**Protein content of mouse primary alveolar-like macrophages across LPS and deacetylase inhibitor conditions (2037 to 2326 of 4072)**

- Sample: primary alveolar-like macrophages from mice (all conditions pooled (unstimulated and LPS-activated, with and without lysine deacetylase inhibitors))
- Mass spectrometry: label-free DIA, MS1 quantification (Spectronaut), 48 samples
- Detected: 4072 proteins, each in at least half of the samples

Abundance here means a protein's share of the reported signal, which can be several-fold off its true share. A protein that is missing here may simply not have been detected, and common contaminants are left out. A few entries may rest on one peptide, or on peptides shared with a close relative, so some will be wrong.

| rank | symbol | description | abundance (ppm) | detected in |
| --- | --- | --- | --- | --- |
| 2037 | Arhgap30 | Rho GTPase-activating protein 30 | 63 | 48/48 |
| 2038 | Prps1 | Ribose-phosphate pyrophosphokinase 1 | 63 | 48/48 |
| 2039 | Ttc4 | Tetratricopeptide repeat protein 4 | 63 | 48/48 |
| 2040 | Cggbp1 | CGG triplet repeat-binding protein 1 | 63 | 48/48 |
| 2041 | Gpaa1 | GPI-anchor transamidase component GPAA1 | 63 | 46/48 |
| 2042 | Pgm1 | Phosphoglucomutase-1 | 63 | 48/48 |
| 2043 | Srpk2 | SRSF protein kinase 2 | 63 | 35/48 |
| 2044 | Lias | Lipoyl synthase, mitochondrial | 63 | 48/48 |
| 2045 | Fkbp11 | Peptidyl-prolyl cis-trans isomerase FKBP11 | 63 | 46/48 |
| 2046 | Map1s | Microtubule-associated protein 1S | 63 | 48/48 |
| 2047 | Lilrb4a | Leukocyte immunoglobulin-like receptor subfamily B member 4A | 63 | 48/48 |
| 2048 | Spcs3 | Signal peptidase complex subunit 3 | 63 | 48/48 |
| 2049 | Carm1 | Histone-arginine methyltransferase CARM1 | 63 | 48/48 |
| 2050 | Adh7 | All-trans-retinol dehydrogenase [NAD(+)] ADH7 | 63 | 45/48 |
| 2051 | Mcmbp | Mini-chromosome maintenance complex-binding protein | 63 | 47/48 |
| 2052 | Selenof | Selenoprotein F | 63 | 48/48 |
| 2053 | Sipa1 | Signal-induced proliferation-associated protein 1 | 63 | 48/48 |
| 2054 | Aatf | Protein AATF | 63 | 48/48 |
| 2055 | Gigyf2 | GRB10-interacting GYF protein 2 | 62 | 48/48 |
| 2056 | Ctbp2 | C-terminal-binding protein 2 | 62 | 48/48 |
| 2057 | Erlin2 | Erlin-2 | 62 | 48/48 |
| 2058 | Nusap1 | Nucleolar and spindle-associated protein 1 | 62 | 48/48 |
| 2059 | Lims1 | LIM and senescent cell antigen-like-containing domain protein 1 | 62 | 38/48 |
| 2060 | Mcts1 | Malignant T-cell-amplified sequence 1 | 62 | 31/48 |
| 2061 | Ubac2 | Ubiquitin-associated domain-containing protein 2 | 62 | 48/48 |
| 2062 | Timm13 | Mitochondrial import inner membrane translocase subunit Tim13 | 62 | 48/48 |
| 2063 | Brox | BRO1 domain-containing protein BROX | 62 | 31/48 |
| 2064 | Cherp | Calcium homeostasis endoplasmic reticulum protein | 62 | 48/48 |
| 2065 | Rilpl2 | RILP-like protein 2 | 62 | 48/48 |
| 2066 | Tiprl | TIP41-like protein | 62 | 47/48 |
| 2067 | Aak1 | AP2-associated protein kinase 1 | 62 | 48/48 |
| 2068 | Poldip2 | Polymerase delta-interacting protein 2 | 62 | 48/48 |
| 2069 | Foxk1 | Forkhead box protein K1 | 62 | 48/48 |
| 2070 | Ikbkb | Inhibitor of nuclear factor kappa-B kinase subunit beta | 62 | 48/48 |
| 2071 | Abhd5 | 1-acylglycerol-3-phosphate O-acyltransferase ABHD5 | 62 | 48/48 |
| 2072 | Zfyve19 | Abscission/NoCut checkpoint regulator | 62 | 45/48 |
| 2073 | Nomo1 | BOS complex subunit NOMO1 | 62 | 48/48 |
| 2074 | C3 | Complement C3 | 62 | 48/48 |
| 2075 | Nit2 | Omega-amidase NIT2 | 62 | 48/48 |
| 2076 | Rcc1 | Regulator of chromosome condensation | 62 | 47/48 |
| 2077 | P2rx4 | P2X purinoceptor 4 | 62 | 47/48 |
| 2078 | Emc3 | ER membrane protein complex subunit 3 | 62 | 47/48 |
| 2079 | Tdrkh | Tudor and KH domain-containing protein | 62 | 48/48 |
| 2080 | Vps25 | Vacuolar protein-sorting-associated protein 25 | 62 | 48/48 |
| 2081 | Prkrip1 | PRKR-interacting protein 1 | 62 | 48/48 |
| 2082 | Nemf | Ribosome quality control complex subunit NEMF | 62 | 48/48 |
| 2083 | Igf2bp2 | Insulin-like growth factor 2 mRNA-binding protein 2 | 61 | 48/48 |
| 2084 | Nubp2 | Cytosolic Fe-S cluster assembly factor NUBP2 | 61 | 48/48 |
| 2085 | Pxn | Paxillin | 61 | 48/48 |
| 2086 | Preb | Guanine nucleotide-exchange factor SEC12 | 61 | 48/48 |
| 2087 | Trafd1 | TRAF-type zinc finger domain-containing protein 1 | 61 | 47/48 |
| 2088 | Wdr43 | WD repeat-containing protein 43 | 61 | 48/48 |
| 2089 | Gale | UDP-glucose 4-epimerase | 61 | 48/48 |
| 2090 | Thumpd3 | tRNA (guanine(6)-N(2))-methyltransferase THUMP3 | 61 | 48/48 |
| 2091 | Slc25a4 | ADP/ATP translocase 1 | 61 | 48/48 |
| 2092 | Alad | Delta-aminolevulinic acid dehydratase | 61 | 48/48 |
| 2093 | Sltm | SAFB-like transcription modulator | 61 | 48/48 |
| 2094 | Gins4 | DNA replication complex GINS protein SLD5 | 61 | 48/48 |
| 2095 | Ncbp1 | Nuclear cap-binding protein subunit 1 | 61 | 47/48 |
| 2096 | Cdca3 | Cell division cycle-associated protein 3 | 61 | 48/48 |
| 2097 | Rab10 | Ras-related protein Rab-10 | 61 | 48/48 |
| 2098 | Elob | Elongin-B | 61 | 48/48 |
| 2099 | Skic8 | Superkiller complex protein 8 | 61 | 48/48 |
| 2100 | Hmox2 | Heme oxygenase 2 | 61 | 48/48 |
| 2101 | Stxbp1 | Syntaxin-binding protein 1 | 61 | 47/48 |
| 2102 | Gstz1 | Maleylacetoacetate isomerase | 61 | 30/48 |
| 2103 | Sympk | Symplekin | 61 | 48/48 |
| 2104 | Usp15 | Ubiquitin carboxyl-terminal hydrolase 15 | 61 | 48/48 |
| 2105 | M6pr | Cation-dependent mannose-6-phosphate receptor | 61 | 48/48 |
| 2106 | Naga | Alpha-N-acetylgalactosaminidase | 61 | 48/48 |
| 2107 | Ppif | Peptidyl-prolyl cis-trans isomerase F, mitochondrial | 61 | 46/48 |
| 2108 | Dnm1l | Dynamin-1-like protein | 61 | 48/48 |
| 2109 | Gusb | Beta-glucuronidase | 60 | 48/48 |
| 2110 | Creld1 | Protein disulfide isomerase Creld1 | 60 | 48/48 |
| 2111 | Lsm2 | U6 snRNA-associated Sm-like protein LSm2 | 60 | 48/48 |
| 2112 | Zfpl1 | Zinc finger protein-like 1 | 60 | 48/48 |
| 2113 | Cyp51a1 | Lanosterol 14-alpha demethylase | 60 | 44/48 |
| 2114 | Clec6a | C-type lectin domain family 6 member A | 60 | 48/48 |
| 2115 | Cd300lf | CMRF35-like molecule 1 | 60 | 47/48 |
| 2116 | Yars2 | Tyrosine--tRNA ligase, mitochondrial | 60 | 46/48 |
| 2117 | Snapin | SNARE-associated protein Snapin | 60 | 48/48 |
| 2118 | Mecp2 | Methyl-CpG-binding protein 2 | 60 | 48/48 |
| 2119 | Arap1 | Arf-GAP with Rho-GAP domain, ANK repeat and PH domain-containing protein 1 | 60 | 48/48 |
| 2120 | Ehbp1l1 | EH domain-binding protein 1-like protein 1 | 60 | 48/48 |
| 2121 | Zc3h4 | Zinc finger CCCH domain-containing protein 4 | 60 | 48/48 |
| 2122 | Acox1 | Peroxisomal acyl-coenzyme A oxidase 1 | 60 | 48/48 |
| 2123 | Mrps23 | Small ribosomal subunit protein mS23 | 60 | 48/48 |
| 2124 | Man2b1 | Lysosomal alpha-mannosidase | 60 | 48/48 |
| 2125 | Msh2 | DNA mismatch repair protein Msh2 | 60 | 48/48 |
| 2126 | Cth | Cystathionine gamma-lyase | 60 | 48/48 |
| 2127 | Heatr3 | HEAT repeat-containing protein 3 | 60 | 48/48 |
| 2128 | Swap70 | Switch-associated protein 70 | 60 | 48/48 |
| 2129 | Agfg2 | Arf-GAP domain and FG repeat-containing protein 2 | 60 | 48/48 |
| 2130 | Cux1 | Homeobox protein cut-like 1 | 60 | 48/48 |
| 2131 | Tnip1 | TNFAIP3-interacting protein 1 | 59 | 48/48 |
| 2132 | Mmab | Corrinoid adenosyltransferase MMAB | 59 | 48/48 |
| 2133 | Ssr3 | Translocon-associated protein subunit gamma | 59 | 48/48 |
| 2134 | Aprt | Adenine phosphoribosyltransferase | 59 | 48/48 |
| 2135 | Bckdhb | 2-oxoisovalerate dehydrogenase subunit beta, mitochondrial | 59 | 48/48 |
| 2136 | Gfpt1 | Glutamine--fructose-6-phosphate aminotransferase [isomerizing] 1 | 59 | 48/48 |
| 2137 | Ankrd44 | Serine/threonine-protein phosphatase 6 regulatory ankyrin repeat subunit B | 59 | 48/48 |
| 2138 | Radx | RPA-related protein RADX | 59 | 48/48 |
| 2139 | Uqcr10 | Cytochrome b-c1 complex subunit 9 | 59 | 48/48 |
| 2140 | Ltv1 | Protein LTV1 homolog | 59 | 48/48 |
| 2141 | Hagh | Hydroxyacylglutathione hydrolase, mitochondrial | 59 | 48/48 |
| 2142 | Morf4l1 | Mortality factor 4-like protein 1 | 59 | 48/48 |
| 2143 | Ubl4a | Ubiquitin-like protein 4A | 59 | 48/48 |
| 2144 | Lxn | Latexin | 59 | 48/48 |
| 2145 | Ahcyl2 | Putative adenosylhomocysteinase 3 | 59 | 48/48 |
| 2146 | Eefsec | Selenocysteine-specific elongation factor | 59 | 45/48 |
| 2147 | Map3k3 | Mitogen-activated protein kinase kinase kinase 3 | 59 | 48/48 |
| 2148 | Gdap2 | Ganglioside-induced differentiation-associated protein 2 | 59 | 44/48 |
| 2149 | Zc3h11a | Zinc finger CCCH domain-containing protein 11A | 59 | 48/48 |
| 2150 | Elmo2 | Engulfment and cell motility protein 2 | 58 | 48/48 |
| 2151 | Fcho2 | F-BAR domain only protein 2 | 58 | 48/48 |
| 2152 | Sacm1l | Phosphatidylinositol-3-phosphatase SAC1 | 58 | 48/48 |
| 2153 | Gatd1 | Glutamine amidotransferase-like class 1 domain-containing protein 1 | 58 | 48/48 |
| 2154 | Arsb | Arylsulfatase B | 58 | 48/48 |
| 2155 | Daxx | Death domain-associated protein 6 | 58 | 47/48 |
| 2156 | Psmb8 | Proteasome subunit beta type-8 | 58 | 48/48 |
| 2157 | Atxn2 | Ataxin-2 | 58 | 48/48 |
| 2158 | Pcca | Propionyl-CoA carboxylase alpha chain, mitochondrial | 58 | 48/48 |
| 2159 | Rae1 | mRNA export factor | 58 | 48/48 |
| 2160 | Ccdc25 | Coiled-coil domain-containing protein 25 | 58 | 48/48 |
| 2161 | Tdrd7 | Tudor domain-containing protein 7 | 58 | 48/48 |
| 2162 | Il1rn | Interleukin-1 receptor antagonist protein | 58 | 48/48 |
| 2163 | Diaph2 | Protein diaphanous homolog 2 | 58 | 48/48 |
| 2164 | Fgd3 | FYVE, RhoGEF and PH domain-containing protein 3 | 58 | 48/48 |
| 2165 | Gtpbp1 | GTP-binding protein 1 | 58 | 48/48 |
| 2166 | F13a1 | Coagulation factor XIII A chain | 58 | 48/48 |
| 2167 | Coa7 | Cytochrome c oxidase assembly factor 7 | 58 | 46/48 |
| 2168 | Cops2 | COP9 signalosome complex subunit 2 | 57 | 48/48 |
| 2169 | Rad21 | Double-strand-break repair protein rad21 homolog | 57 | 48/48 |
| 2170 | Gclc | Glutamate--cysteine ligase catalytic subunit | 57 | 48/48 |
| 2171 | Pgs1 | CDP-diacylglycerol--glycerol-3-phosphate 3-phosphatidyltransferase, mitochondrial | 57 | 48/48 |
| 2172 | Pmm2 | Phosphomannomutase 2 | 57 | 48/48 |
| 2173 | Kifc1 | Kinesin-like protein KIFC1 | 57 | 48/48 |
| 2174 | Il1a | Interleukin-1 alpha | 57 | 39/48 |
| 2175 | Safb2 | Scaffold attachment factor B2 | 57 | 48/48 |
| 2176 | Tbc1d13 | TBC1 domain family member 13 | 57 | 48/48 |
| 2177 | Fnbp1 | Formin-binding protein 1 | 57 | 46/48 |
| 2178 | Trappc11 | Trafficking protein particle complex subunit 11 | 57 | 48/48 |
| 2179 | Tmx2 | Thioredoxin-related transmembrane protein 2 | 57 | 45/48 |
| 2180 | Ctnnbl1 | Beta-catenin-like protein 1 | 57 | 48/48 |
| 2181 | Cops6 | COP9 signalosome complex subunit 6 | 57 | 48/48 |
| 2182 | Eci2 | Enoyl-CoA delta isomerase 2 | 57 | 48/48 |
| 2183 | Ovca2 | Esterase OVCA2 | 57 | 48/48 |
| 2184 | Pdhx | Pyruvate dehydrogenase protein X component, mitochondrial | 57 | 48/48 |
| 2185 | Rbm42 | RNA-binding protein 42 | 57 | 48/48 |
| 2186 | Nup210 | Nuclear pore membrane glycoprotein 210 | 57 | 47/48 |
| 2187 | Tmf1 | TATA element modulatory factor | 57 | 48/48 |
| 2188 | Borcs5 | BLOC-1-related complex subunit 5 | 57 | 48/48 |
| 2189 | Armc6 | Armadillo repeat-containing protein 6 | 57 | 48/48 |
| 2190 | Abhd12 | Lysophosphatidylserine lipase ABHD12 | 57 | 48/48 |
| 2191 | Racgap1 | Rac GTPase-activating protein 1 | 57 | 48/48 |
| 2192 | Dhrs4 | Dehydrogenase/reductase SDR family member 4 | 57 | 48/48 |
| 2193 | Pgam5 | Serine/threonine-protein phosphatase PGAM5, mitochondrial | 57 | 48/48 |
| 2194 | Tbc1d15 | TBC1 domain family member 15 | 57 | 48/48 |
| 2195 | Creld2 | Protein disulfide isomerase Creld2 | 57 | 48/48 |
| 2196 | Sco1 | Protein SCO1 homolog, mitochondrial | 57 | 47/48 |
| 2197 | Rbm15 | RNA-binding protein 15 | 57 | 48/48 |
| 2198 | Gnas | Guanine nucleotide-binding protein G(s) subunit alpha isoforms short | 57 | 48/48 |
| 2199 | Rab8a | Ras-related protein Rab-8A | 57 | 48/48 |
| 2200 | Irag2 | Inositol 1,4,5-triphosphate receptor associated 2 | 57 | 47/48 |
| 2201 | Tln2 | Talin-2 | 56 | 48/48 |
| 2202 | Rhot1 | Mitochondrial Rho GTPase 1 | 56 | 48/48 |
| 2203 | Chmp3 | Charged multivesicular body protein 3 | 56 | 48/48 |
| 2204 | Gopc | Golgi-associated PDZ and coiled-coil motif-containing protein | 56 | 48/48 |
| 2205 | Uhrf2 | E3 ubiquitin-protein ligase UHRF2 | 56 | 48/48 |
| 2206 | Npc1 | NPC intracellular cholesterol transporter 1 | 56 | 47/48 |
| 2207 | Ndufa13 | NADH dehydrogenase [ubiquinone] 1 alpha subcomplex subunit 13 | 56 | 48/48 |
| 2208 | Plin3 | Perilipin-3 | 56 | 48/48 |
| 2209 | Napsa | Napsin-A | 56 | 47/48 |
| 2210 | Vps39 | Vam6/Vps39-like protein | 56 | 48/48 |
| 2211 | Dhx58 | ATP-dependent RNA helicase DHX58 | 56 | 48/48 |
| 2212 | Ap1s2 | AP-1 complex subunit sigma-2 | 56 | 44/48 |
| 2213 | Nabp2 | SOSS complex subunit B1 | 56 | 48/48 |
| 2214 | Ccdc9 | Coiled-coil domain-containing protein 9 | 56 | 48/48 |
| 2215 | Gps1 | COP9 signalosome complex subunit 1 | 56 | 48/48 |
| 2216 | Stambp | STAM-binding protein | 56 | 48/48 |
| 2217 | Hars2 | Histidine--tRNA ligase, mitochondrial | 56 | 48/48 |
| 2218 | Evi2b | Protein EVI2B | 56 | 36/48 |
| 2219 | Gatc | Glutamyl-tRNA(Gln) amidotransferase subunit C, mitochondrial | 56 | 48/48 |
| 2220 | Derl1 | Derlin-1 | 56 | 48/48 |
| 2221 | Son | Protein SON | 56 | 48/48 |
| 2222 | Sap30bp | SAP30-binding protein | 56 | 48/48 |
| 2223 | Slc25a11 | Mitochondrial 2-oxoglutarate/malate carrier protein | 56 | 48/48 |
| 2224 | Hspa1b/Hspa1a | Heat shock 70 kDa protein 1B | 56 | 48/48 |
| 2225 | Trim32 | E3 ubiquitin-protein ligase TRIM32 | 55 | 47/48 |
| 2226 | Isy1 | Pre-mRNA-splicing factor ISY1 homolog | 55 | 48/48 |
| 2227 | Ranbp3 | Ran-binding protein 3 | 55 | 48/48 |
| 2228 | Ascc3 | Activating signal cointegrator 1 complex subunit 3 | 55 | 38/48 |
| 2229 | Acp1 | Low molecular weight phosphotyrosine protein phosphatase | 55 | 48/48 |
| 2230 | Clybl | Citramalyl-CoA lyase, mitochondrial | 55 | 48/48 |
| 2231 | Pccb | Propionyl-CoA carboxylase beta chain, mitochondrial | 55 | 48/48 |
| 2232 | Atp2b1 | Plasma membrane calcium-transporting ATPase 1 | 55 | 44/48 |
| 2233 | Eif4a2 | Eukaryotic initiation factor 4A-II | 55 | 44/48 |
| 2234 | Ankfy1 | Rabankyrin-5 | 55 | 48/48 |
| 2235 | Cops7b | COP9 signalosome complex subunit 7b | 55 | 41/48 |
| 2236 | Prpf31 | U4/U6 small nuclear ribonucleoprotein Prp31 | 55 | 48/48 |
| 2237 | Ptpn23 | Tyrosine-protein phosphatase non-receptor type 23 | 55 | 47/48 |
| 2238 | Kpna4 | Importin subunit alpha-3 | 55 | 26/48 |
| 2239 | Rfk | Riboflavin kinase | 55 | 48/48 |
| 2240 | Ahcyl1 | S-adenosylhomocysteine hydrolase-like protein 1 | 55 | 48/48 |
| 2241 | Tsfm | Elongation factor Ts, mitochondrial | 55 | 48/48 |
| 2242 | Ube2z | Ubiquitin-conjugating enzyme E2 Z | 54 | 48/48 |
| 2243 | Morf4l2 | Mortality factor 4-like protein 2 | 54 | 48/48 |
| 2244 | Vwa8 | von Willebrand factor A domain-containing protein 8 | 54 | 48/48 |
| 2245 | Sf3b4 | Splicing factor 3B subunit 4 | 54 | 44/48 |
| 2246 | Dars2 | Aspartate--tRNA ligase, mitochondrial | 54 | 48/48 |
| 2247 | Rrm1 | Ribonucleoside-diphosphate reductase large subunit | 54 | 48/48 |
| 2248 | Nt5c3a | Cytosolic 5'-nucleotidase 3A | 54 | 48/48 |
| 2249 | Bacc1 | BPTF-associated chromatin complex component 1 | 54 | 46/48 |
| 2250 | Etv6 | Transcription factor ETV6 | 54 | 48/48 |
| 2251 | Tut7 | Terminal uridylyltransferase 7 | 54 | 48/48 |
| 2252 | Nceh1 | Neutral cholesterol ester hydrolase 1 | 54 | 48/48 |
| 2253 | Kdm2a | Lysine-specific demethylase 2A | 54 | 47/48 |
| 2254 | Nelfa | Negative elongation factor A | 54 | 35/48 |
| 2255 | Aspscr1 | Tether containing UBX domain for GLUT4 | 54 | 48/48 |
| 2256 | Isoc1 | Isochorismatase domain-containing protein 1 | 54 | 48/48 |
| 2257 | Ahsa2 | Activator of 90 kDa heat shock protein ATPase homolog 2 | 54 | 46/48 |
| 2258 | Mapre3 | Microtubule-associated protein RP/EB family member 3 | 54 | 47/48 |
| 2259 | Rsrc1 | Serine/Arginine-related protein 53 | 54 | 48/48 |
| 2260 | Dcaf7 | DDB1- and CUL4-associated factor 7 | 54 | 48/48 |
| 2261 | Pmpca | Mitochondrial-processing peptidase subunit alpha | 54 | 48/48 |
| 2262 | Pus10 | tRNA pseudouridine synthase Pus10 | 54 | 48/48 |
| 2263 | Edc3 | Enhancer of mRNA-decapping protein 3 | 54 | 48/48 |
| 2264 | Rprd2 | Regulation of nuclear pre-mRNA domain-containing protein 2 | 54 | 45/48 |
| 2265 | Rbm22 | Pre-mRNA-splicing factor RBM22 | 54 | 48/48 |
| 2266 | Mlf2 | Myeloid leukemia factor 2 | 54 | 46/48 |
| 2267 | Slc25a3 | Solute carrier family 25 member 3 | 54 | 48/48 |
| 2268 | Imp3 | U3 small nucleolar ribonucleoprotein protein IMP3 | 54 | 40/48 |
| 2269 | Ing4 | Inhibitor of growth protein 4 | 54 | 48/48 |
| 2270 | Cdca8 | Borealin | 54 | 48/48 |
| 2271 | Klc4 | Kinesin light chain 4 | 54 | 48/48 |
| 2272 | Sun2 | SUN domain-containing protein 2 | 54 | 48/48 |
| 2273 | Zdhhc20 | Palmitoyltransferase ZDHHC20 | 54 | 37/48 |
| 2274 | Stxbp3 | Syntaxin-binding protein 3 | 53 | 48/48 |
| 2275 | Ncaph | Condensin complex subunit 2 | 53 | 48/48 |
| 2276 | Msh6 | DNA mismatch repair protein Msh6 | 53 | 48/48 |
| 2277 | Ppp1r13l | RelA-associated inhibitor | 53 | 48/48 |
| 2278 | Tap1 | Antigen peptide transporter 1 | 53 | 47/48 |
| 2279 | Micos10 | MICOS complex subunit Mic10 | 53 | 27/48 |
| 2280 | Psmg1 | Proteasome assembly chaperone 1 | 53 | 48/48 |
| 2281 | Glb1 | Beta-galactosidase | 53 | 48/48 |
| 2282 | Scyl1 | N-terminal kinase-like protein | 53 | 46/48 |
| 2283 | Ces2c | Acylcarnitine hydrolase | 53 | 48/48 |
| 2284 | Mccc1 | Methylcrotonoyl-CoA carboxylase subunit alpha, mitochondrial | 53 | 48/48 |
| 2285 | Zwint | Outer kinetochore KNL1 complex subunit ZWINT | 53 | 48/48 |
| 2286 | Ptpn2 | Tyrosine-protein phosphatase non-receptor type 2 | 53 | 48/48 |
| 2287 | Denr | Density-regulated protein | 53 | 48/48 |
| 2288 | Mrpl4 | Large ribosomal subunit protein uL4m | 53 | 47/48 |
| 2289 | Efl1 | Elongation factor-like GTPase 1 | 53 | 44/48 |
| 2290 | Bcl7b/Bcl7a | B-cell CLL/lymphoma 7 protein family member B | 53 | 48/48 |
| 2291 | Nsa2 | Ribosome biogenesis protein NSA2 homolog | 53 | 46/48 |
| 2292 | Ythdc1 | YTH domain-containing protein 1 | 53 | 48/48 |
| 2293 | Sra1 | Steroid receptor RNA activator 1 | 53 | 48/48 |
| 2294 | Ubtf | Nucleolar transcription factor 1 | 53 | 48/48 |
| 2295 | Peds1 | Plasmanylethanolamine desaturase 1 | 52 | 41/48 |
| 2296 | Cdk11b | Cyclin-dependent kinase 11B | 52 | 48/48 |
| 2297 | Zcchc8 | Zinc finger CCHC domain-containing protein 8 | 52 | 48/48 |
| 2298 | Ylpm1 | YLP motif-containing protein 1 | 52 | 48/48 |
| 2299 | Ap2a2 | AP-2 complex subunit alpha-2 | 52 | 48/48 |
| 2300 | Ikbkg | NF-kappa-B essential modulator | 52 | 48/48 |
| 2301 | Ppan | Suppressor of SWI4 1 homolog | 52 | 48/48 |
| 2302 | Oasl2 | 2'-5'-oligoadenylate synthase-like protein 2 | 52 | 40/48 |
| 2303 | Casp6 | Caspase-6 | 52 | 46/48 |
| 2304 | Thop1 | Thimet oligopeptidase | 52 | 48/48 |
| 2305 | Pex19 | Peroxisomal biogenesis factor 19 | 52 | 36/48 |
| 2306 | Ecpas | Proteasome adapter and scaffold protein ECM29 | 52 | 48/48 |
| 2307 | Acaca | Acetyl-CoA carboxylase 1 | 52 | 48/48 |
| 2308 | Tmem263 | Transmembrane protein 263 | 52 | 45/48 |
| 2309 | Rab5b | Ras-related protein Rab-5B | 52 | 46/48 |
| 2310 | Cops5 | COP9 signalosome complex subunit 5 | 52 | 48/48 |
| 2311 | Trmt2a | tRNA (uracil-5-)-methyltransferase homolog A | 52 | 48/48 |
| 2312 | Gnb3 | Guanine nucleotide-binding protein G(I)/G(S)/G(T) subunit beta-3 | 52 | 47/48 |
| 2313 | Clpp | ATP-dependent Clp protease proteolytic subunit, mitochondrial | 52 | 47/48 |
| 2314 | Dis3 | Exosome complex exonuclease RRP44 | 52 | 48/48 |
| 2315 | Prmt3 | Protein arginine N-methyltransferase 3 | 52 | 48/48 |
| 2316 | Haus1 | HAUS augmin-like complex subunit 1 | 52 | 48/48 |
| 2317 | Plekho2 | Pleckstrin homology domain-containing family O member 2 | 52 | 48/48 |
| 2318 | Ripk1 | Receptor-interacting serine/threonine-protein kinase 1 | 52 | 48/48 |
| 2319 | Gnl1 | Guanine nucleotide-binding protein-like 1 | 52 | 48/48 |
| 2320 | Chmp6 | Charged multivesicular body protein 6 | 52 | 42/48 |
| 2321 | Top1mt | DNA topoisomerase I, mitochondrial | 52 | 48/48 |
| 2322 | Gmppb | Mannose-1-phosphate guanylyltransferase catalytic subunit beta | 52 | 48/48 |
| 2323 | Htatsf1 | 17S U2 SnRNP complex component HTATSF1 | 52 | 48/48 |
| 2324 | Ilk | Scaffold protein ILK | 51 | 48/48 |
| 2325 | Fxyd5 | FXYD domain-containing ion transport regulator 5 | 51 | 48/48 |
| 2326 | Dnph1 | 5-hydroxymethyl-dUMP N-hydrolase | 51 | 45/48 |